== DYNLT1 – Dynein light chain Tctex-type 1, Bos taurus ==

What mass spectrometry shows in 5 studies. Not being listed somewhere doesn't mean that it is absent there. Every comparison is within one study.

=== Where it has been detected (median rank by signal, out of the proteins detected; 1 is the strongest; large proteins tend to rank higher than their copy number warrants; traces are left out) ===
• sperm: no. 300 of 1700 (3 studies, 280 to 850)
• 4-6 cell embryo: no. 1000 of 1600 (1 study)
• submandibular gland: no. 1700 of 3100 (1 study)